# Mus musculus Cop1, E3 ubiquitin-protein ligase COP1 [Q9R1A8]

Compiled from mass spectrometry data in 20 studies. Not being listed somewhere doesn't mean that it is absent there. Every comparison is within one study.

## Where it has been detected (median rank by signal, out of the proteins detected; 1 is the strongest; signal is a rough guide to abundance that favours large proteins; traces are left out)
• sperm	no. 340 of 2700 (1 study)
• primary neurons	no. 670 of 9200 (1 study)
• mast cells	no. 3700 of 6600 (1 study)
• microglia	no. 4500 of 8500 (2 studies, 4000 to 5100)
• cerebellum	no. 4100 of 6900 (1 study)
• ovary	no. 4000 of 5900 (1 study)
• astrocytes	no. 4200 of 6100 (1 study)
• MIN6 cells	no. 4900 of 8300 (1 study)
• colon epithelial cells	no. 4600 of 7300 (2 studies, 4500 to 4700)
• kidney glomerulus	no. 5100 of 8800 (1 study)
• blood progenitor cells	no. 5400 of 8300 (1 study)
• embryonic fibroblasts	no. 5300 of 7700 (1 study)

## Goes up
• CD19+ B cells sorted from lymph nodes of adult C57BL/6 mice; LPS and IL-4 (24 h) vs naive: 2.1-fold (n=3)
• B cells purified from lymph nodes of adult C57BL/6 mice; anti-CD40 + IL-4 (40 h) vs naive: 4.3-fold (n=3)
• B cells purified from lymph nodes of adult C57BL/6 mice; anti-IgM + anti-CD40 (40 h) vs naive: 2.5-fold (n=3)
• B cells purified from lymph nodes of adult C57BL/6 mice; anti-IgM + anti-CD40 + IL-4 (40 h) vs naive: 3.3-fold (n=3)
• B cells purified from lymph nodes of adult C57BL/6 mice; anti-IgM + IL-4 (40 h) vs naive: 4-fold (n=3)
• CD8+ T cells from wild-type mice; CD3/CD28 stimulation for 48 h vs not stimulated, Foxk1 knockout: 2-fold (n=4)
• EpCAM+ colonic epithelial cells sorted from distal colon of C57BL/6 mice; wild-type C. rodentium-attached cells (6 dpi) vs uninfected: 1.5-fold (n=3)
• EpCAM+ colonic epithelial cells sorted from distal colon of C57BL/6 mice; CRM12 C. rodentium-attached cells (6 dpi) vs uninfected: 1.5-fold (n=3)
• mouse embryonic fibroblasts and early iPSC colonies during reprogramming with Yamanaka factors; CYLD-deficient vs wild-type, day 3 of reprogramming: 1.5-fold (n=3)

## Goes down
• mouse embryonic fibroblasts and early iPSC colonies during reprogramming with Yamanaka factors; day 3 vs day 0 of reprogramming, wild-type: 1.9-fold (n=3)
• cultured primary mouse mast cells; IL-4 vs untreated: 1.7-fold (n=4)
• cultured primary mouse mast cells; IgE and IL-4 vs untreated: 3-fold (n=4)
• cultured primary mouse mast cells; IL-4 and IL-33 vs untreated: 1.8-fold (n=4)
• cultured primary mouse mast cells; IgE, IL-4 and IL-33 vs untreated: 1.6-fold (n=4)

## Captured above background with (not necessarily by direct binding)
• anti-V5 immunoprecipitates from mouse embryonic fibroblasts expressing V5-tagged ETV1; V5-ETV1 anti-V5 pull-down vs V5 peptide-competed control: 120-fold (n=2)
• immunoprecipitates from wild-type E16.5 foetal testes of mice; anti-TPR IP vs control rabbit serum IP: quantified only in TPR IP (n=3)